== Protein composition of human serum measured by label-free LC-MS/MS ==

Human serum was analysed directly as the reference fluid in a study on the protein corona that forms around liposomes. Lipid vesicles of varying surface charge were incubated in this serum, and the proteins adsorbed onto them were compared with the serum itself. Abundance here is estimated from spectral counts, which approximate relative protein amounts.

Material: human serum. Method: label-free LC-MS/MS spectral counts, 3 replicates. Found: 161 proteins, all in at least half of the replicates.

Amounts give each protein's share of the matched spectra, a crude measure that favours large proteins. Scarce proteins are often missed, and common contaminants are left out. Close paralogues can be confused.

1. Albumin (ALB): 33%
2. Complement C3 (C3): 4.8%
3. Immunoglobulin heavy constant gamma 1 (IGHG1): 4.7%
4. Serotransferrin (TF): 4.7%
5. Alpha-2-macroglobulin (A2M): 3.8%
6. Immunoglobulin heavy constant mu (IGHM): 2.6%
7. Apolipoprotein B-100 (APOB): 2.4%
8. Complement C4-B (C4B): 2.4%
9. Alpha-1-antitrypsin (SERPINA1): 1.9%
10. Apolipoprotein A-I (APOA1): 1.7%
11. Immunoglobulin kappa constant (IGKC): 1.6%
12. Haptoglobin (HP): 1.5%
13. Immunoglobulin heavy constant gamma 3 (IGHG3): 1.5%
14. Ceruloplasmin (CP): 1.3%
15. Vitamin D-binding protein (GC): 1.2%
16. Complement factor H (CFH): 1.2%
17. Immunoglobulin heavy constant alpha 1 (IGHA1): 1.2%
18. Hemopexin (HPX): 1.1%
19. Immunoglobulin heavy constant gamma 2 (IGHG2): 1.1%
20. Complement factor B (CFB): 0.99%
21. Ig lambda-2 chain C regions (IGLC2): 0.93%
22. Plasminogen (PLG): 0.87%
23. Inter-alpha-trypsin inhibitor heavy chain H2 (ITIH2): 0.72%
24. Alpha-2-HS-glycoprotein (AHSG): 0.68%
25. Immunoglobulin heavy constant gamma 4 (IGHG4): 0.65%
26. Apolipoprotein A-II (APOA2): 0.64%
27. Apolipoprotein A-IV (APOA4): 0.6%
28. Inter-alpha-trypsin inhibitor heavy chain H4 (ITIH4): 0.57%
29. Alpha-1B-glycoprotein (A1BG): 0.57%
30. Alpha-1-antichymotrypsin (SERPINA3): 0.55%
31. Fibronectin (FN1): 0.55%
32. Inter-alpha-trypsin inhibitor heavy chain H1 (ITIH1): 0.52%
33. Prothrombin (F2): 0.51%
34. C4b-binding protein alpha chain (C4BPA): 0.5%
35. Kininogen-1 (KNG1): 0.46%
36. Afamin (AFM): 0.44%
37. Gelsolin (GSN): 0.43%
38. Beta-2-glycoprotein 1 (APOH): 0.42%
39. Complement C5 (C5): 0.42%
40. Vitronectin (VTN): 0.41%
41. Antithrombin-III (SERPINC1): 0.41%
42. Hemoglobin subunit beta (HBB): 0.35%
43. Apolipoprotein E (APOE): 0.34%
44. Histidine-rich glycoprotein (HRG): 0.33%
45. Alpha-1-acid glycoprotein 1 (ORM1): 0.32%
46. Alpha-1-acid glycoprotein 2 (ORM2): 0.31%
47. Plasma protease C1 inhibitor (SERPING1): 0.31%
48. Clusterin (CLU): 0.3%
49. Immunoglobulin lambda-like polypeptide 5 (IGLL5): 0.29%
50. Haptoglobin-related protein (HPR): 0.28%
51. CD5 antigen-like (CD5L): 0.28%
52. Heparin cofactor 2 (SERPIND1): 0.27%
53. Complement component C9 (C9): 0.25%
54. Hemoglobin subunit alpha (HBA1): 0.25%
55. Angiotensinogen (AGT): 0.25%
56. Complement component C7 (C7): 0.24%
57. Complement factor I (CFI): 0.23%
58. Zinc-alpha-2-glycoprotein (AZGP1): 0.23%
59. Serum paraoxonase/arylesterase 1 (PON1): 0.23%
60. Immunoglobulin lambda constant 7 (IGLC7): 0.21%
61. Transthyretin (TTR): 0.2%
62. Immunoglobulin J chain (JCHAIN): 0.2%
63. Protein AMBP (AMBP): 0.2%
64. N-acetylmuramoyl-L-alanine amidase (PGLYRP2): 0.2%
65. Plasma kallikrein (KLKB1): 0.19%
66. Complement C1s subcomponent (C1S): 0.19%
67. Complement component C6 (C6): 0.18%
68. Retinol-binding protein 4 (RBP4): 0.17%
69. Complement C1r subcomponent (C1R): 0.17%
70. Desmoplakin (DSP): 0.17%
71. Platelet basic protein (PPBP): 0.16%
72. Alpha-2-antiplasmin (SERPINF2): 0.16%
73. Immunoglobulin kappa variable 1D-33 (IGKV1D-33): 0.16%
74. Vitamin K-dependent protein S (PROS1): 0.16%
75. Apolipoprotein D (APOD): 0.16%
76. Lumican (LUM): 0.16%
77. Pigment epithelium-derived factor (SERPINF1): 0.14%
78. Serum amyloid A-4 protein (SAA4): 0.14%
79. Leucine-rich alpha-2-glycoprotein (LRG1): 0.13%
80. Apolipoprotein C-I (APOC1): 0.13%
81. Apolipoprotein C-III (APOC3): 0.13%
82. Immunoglobulin heavy variable 3-7 (IGHV3-7): 0.13%
83. Apolipoprotein M (APOM): 0.12%
84. Complement C1q subcomponent subunit C (C1QC): 0.12%
85. Complement C2 (C2): 0.12%
86. Inter-alpha-trypsin inhibitor heavy chain H3 (ITIH3): 0.12%
87. Coagulation factor XII (F12): 0.12%
88. Complement component C8 alpha chain (C8A): 0.11%
89. Carboxypeptidase N subunit 2 (CPN2): 0.11%
90. Complement component C8 beta chain (C8B): 0.1%
91. Immunoglobulin heavy variable 3-23 (IGHV3-23): 0.1%
92. Immunoglobulin kappa variable 2D-28 (IGKV2D-28): 0.1%
93. Corticosteroid-binding globulin (SERPINA6): 0.1%
94. Complement C1q subcomponent subunit B (C1QB): 0.098%
95. Immunoglobulin heavy constant alpha 2 (IGHA2): 0.097%
96. Insulin-like growth factor-binding protein complex acid labile subunit (IGFALS): 0.097%
97. Actin, cytoplasmic 1 (ACTB/ACTG1): 0.093%
98. Attractin (ATRN): 0.093%
99. Kallistatin (SERPINA4): 0.084%
100. Immunoglobulin heavy constant delta (IGHD): 0.081%
101. Immunoglobulin kappa variable 3-20 (IGKV3-20): 0.08%
102. Junction plakoglobin (JUP): 0.076%
103. Ig lambda-3 chain C regions (IGLC3): 0.076%
104. Immunoglobulin heavy variable 3-13 (IGHV3-13): 0.075%
105. Complement component C8 gamma chain (C8G): 0.075%
106. Apolipoprotein(a) (LPA): 0.072%
107. Immunoglobulin kappa variable 1-17 (IGKV1-17): 0.071%
108. Immunoglobulin kappa variable 4-1 (IGKV4-1): 0.07%
109. Serum amyloid P-component (APCS): 0.067%
110. Immunoglobulin heavy variable 3-53 (IGHV3-53): 0.067%
111. Immunoglobulin lambda variable 1-47 (IGLV1-47): 0.067%
112. Complement C4-A (C4A): 0.067%
113. Fibrinogen alpha chain (FGA): 0.066%
114. Apolipoprotein L1 (APOL1): 0.062%
115. Immunoglobulin kappa variable 1-5 (IGKV1-5): 0.062%
116. Immunoglobulin lambda variable 3-21 (IGLV3-21): 0.062%
117. Platelet factor 4 (PF4/PF4V1): 0.062%
118. Properdin (CFP): 0.058%
119. Thrombospondin-1 (THBS1): 0.058%
120. Immunoglobulin kappa variable 3-11 (IGKV3-11): 0.058%
121. Apolipoprotein C-II (APOC2): 0.057%
122. Thyroxine-binding globulin (SERPINA7): 0.052%
123. Fibulin-1 (FBLN1): 0.049%
124. Ficolin-3 (FCN3): 0.049%
125. C4b-binding protein beta chain (C4BPB): 0.045%
126. Immunoglobulin lambda variable 3-19 (IGLV3-19): 0.045%
127. Ig kappa chain V-III region VH (P04434): 0.041%
128. Tetranectin (CLEC3B): 0.041%
129. Immunoglobulin kappa variable 2-30 (IGKV2-30): 0.04%
130. Immunoglobulin heavy variable 4-34 (IGHV4-34): 0.036%
131. Fetuin-B (FETUB): 0.036%
132. Complement factor H-related protein 1 (CFHR1): 0.035%
133. Immunoglobulin heavy variable 4-59 (IGHV4-59): 0.035%, found in 2 of 3
134. Coagulation factor IX (F9): 0.035%
135. Protein S100-A9 (S100A9): 0.032%
136. Immunoglobulin heavy variable 2-70 (IGHV2-70): 0.031%
137. Carboxypeptidase N catalytic chain (CPN1): 0.031%
138. Immunoglobulin kappa variable 1-39 (IGKV1-39): 0.031%
139. Factor VII-activating protease (HABP2): 0.03%
140. Carboxypeptidase B2 (CPB2): 0.03%
141. Putative V-set and immunoglobulin domain-containing-like protein IGHV4OR15-8 (IGHV4OR15-8): 0.027%, found in 2 of 3
142. Serum amyloid A-1 protein (SAA1): 0.027%
143. Immunoglobulin kappa variable 3-15 (IGKV3-15): 0.026%, found in 2 of 3
144. Coagulation factor XIII B chain (F13B): 0.023%
145. Immunoglobulin lambda variable 7-43 (IGLV7-43): 0.022%
146. Glutathione peroxidase 3 (GPX3): 0.022%, found in 2 of 3
147. Immunoglobulin heavy variable 3-33 (IGHV3-33): 0.018%, found in 2 of 3
148. Peptidyl-prolyl cis-trans isomerase A (PPIA): 0.018%, found in 2 of 3
149. Glyceraldehyde-3-phosphate dehydrogenase (GAPDH): 0.018%
150. Coagulation factor X (F10): 0.018%
151. Complement factor H-related protein 2 (CFHR2): 0.018%
152. Immunoglobulin lambda variable 6-57 (IGLV6-57): 0.018%, found in 2 of 3
153. Biotinidase (BTD): 0.018%, found in 2 of 3
154. Profilin-1 (PFN1): 0.017%
155. Sex hormone-binding globulin (SHBG): 0.017%
156. Phosphatidylinositol-glycan-specific phospholipase D (GPLD1): 0.017%
157. Pregnancy zone protein (PZP): 0.017%
158. Selenoprotein P (SELENOP): 0.014%, found in 2 of 3
159. Complement C1r subcomponent-like protein (C1RL): 0.013%, found in 2 of 3
160. Lysozyme C (LYZ): 0.013%, found in 2 of 3
161. Galectin-3-binding protein (LGALS3BP): 0.013%, found in 2 of 3

Albumin leads the list by a wide margin, followed by the main classes of plasma proteins: complement factors, immunoglobulin chains, transferrin, alpha-2-macroglobulin, protease inhibitors and apolipoproteins. Hemoglobin beta is present at a low level, which is common in serum and can reflect slight hemolysis during blood processing. The values are each protein's share of the total spectral counts, not absolute amounts.